== Sus scrofa A0A4X1W6X7 (Serine hydroxymethyltransferase) ==

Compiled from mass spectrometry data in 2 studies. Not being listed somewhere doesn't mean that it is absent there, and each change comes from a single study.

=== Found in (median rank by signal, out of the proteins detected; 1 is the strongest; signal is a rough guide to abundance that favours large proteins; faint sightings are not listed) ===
• pituitary gland  #1500 of 6400 (1 study)

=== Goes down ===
• backfat of Ningxiang barrow pigs | 240 days vs 60 days of age | 1.4x (n=3)
• backfat of Ningxiang barrow pigs | 360 days vs 60 days of age | 1.4x (n=3)